# Plasma metabolites (negative ion mode) in human HPV-unrelated head and neck cancer before SBRT plus durvalumab, later non-responders

Blood plasma was taken from patients with p16-negative (HPV-unrelated) squamous cell carcinoma of the head and neck before neoadjuvant treatment. Treatment was a short course of hypofractionated stereotactic body radiation therapy given with durvalumab, an antibody that blocks PD-L1 and so releases a brake on T cells, followed by surgery. These patients were later classed as non-responders on pathological and clinical outcome. Small molecules were measured by liquid chromatography–mass spectrometry in negative ion mode, which favours acids such as organic acids and free fatty acids.

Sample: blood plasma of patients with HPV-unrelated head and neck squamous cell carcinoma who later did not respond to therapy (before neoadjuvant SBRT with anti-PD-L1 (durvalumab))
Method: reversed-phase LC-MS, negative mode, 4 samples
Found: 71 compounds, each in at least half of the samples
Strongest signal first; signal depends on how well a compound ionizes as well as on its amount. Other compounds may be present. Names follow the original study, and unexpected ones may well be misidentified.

rank,compound,found in
1,Lactic acid,4/4
2,FA 18:1,4/4
3,Palmitic acid,4/4
4,Glutamine,4/4
5,Linoleic acid,4/4
6,Citric acid,4/4
7,Glucose,4/4
8,Phosphate,4/4
9,Stearic acid,4/4
10,Taurine,4/4
11,Pyruvic acid,4/4
12,Capric acid,4/4
13,Myristic acid,4/4
14,3-Sulfocatechol,4/4
15,FA 18:3,4/4
16,Lauric acid,4/4
17,Citrulline,4/4
18,"5,6-Dihydrothymine",4/4
19,Threonine,4/4
20,Histidine,4/4
21,Aspartic acid,4/4
22,Rhamnose,4/4
23,Asparagine,4/4
24,Hypoxanthine,4/4
25,FA 20:4,4/4
26,Ornithine,4/4
27,Mannitol,4/4
28,Dehydroascorbic acid,4/4
29,Glycine,4/4
30,Caprylic acid,4/4
31,FA 14:1,4/4
32,Malic acid,4/4
33,Ascorbic acid,4/4
34,Ribose,4/4
35,2-Hydroxyglutaric acid or Citramalic acid,4/4
36,Succinic acid,4/4
37,Glyceraldehyde 3-phosphate or Dihydroxyacetone phosphate,4/4
38,Pyrophosphate,4/4
39,Heptanoic acid,4/4
40,Erythrose 4-phosphate,4/4
41,trans-4-Hydroxyproline,4/4
42,EPA,4/4
43,2-Oxoglutaric acid,4/4
44,Quinolinic acid,4/4
45,Dihomo-gamma-linolenic acid,4/4
46,Docosapentaenoic acid,4/4
47,Phosphoethanolamine,4/4
48,ADP,3/4
49,Fumaric acid,4/4
50,Arabitol,4/4
51,2-Phosphoglyceric acid or 3-Phosphoglyceric acid,4/4
52,Cysteinylglycine,4/4
53,Xanthine,4/4
54,Valeric acid,4/4
55,2-Oxoglutaramic acid,4/4
56,Maltose,4/4
57,Methionine sulfoxide,4/4
58,4-Pyridoxic acid,4/4
59,AMP,3/4
60,N-Acetylneuraminic acid,4/4
61,gamma-Glutamylalanine,4/4
62,Pantothenic acid,4/4
63,Inosine,4/4
64,Guanidoacetic acid,4/4
65,6-Phosphogluconic acid,4/4
66,Pyridoxamine 5'-phosphate,4/4
67,Sedoheptulose 1-phosphate,4/4
68,Argininosuccinic acid,4/4
69,Oxaloacetic acid,4/4
70,Thymidine,4/4
71,gamma-Glutamyltaurine,4/4

Lactate, free long-chain fatty acids (oleic, palmitic and linoleic) and glutamine lead the list, followed by citrate, glucose, phosphate and stearic acid, all familiar major plasma constituents. Signal intensity depends on how well each compound ionizes, so ranks are not concentrations. Glycolytic phosphates and nucleotides such as ADP and AMP are normally intracellular and may partly reflect blood cells lysing during handling.